# LOC100717598 glutathione transferase, Cavia porcellus

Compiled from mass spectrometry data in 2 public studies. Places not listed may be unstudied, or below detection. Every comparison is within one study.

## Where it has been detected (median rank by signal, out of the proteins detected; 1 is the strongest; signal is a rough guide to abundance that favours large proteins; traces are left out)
cochlea: #290 of 1300 (1 study)
choroid: #1200 of 6700 (1 study)
retina: #1900 of 6600 (1 study)
sclera: #1900 of 6100 (1 study)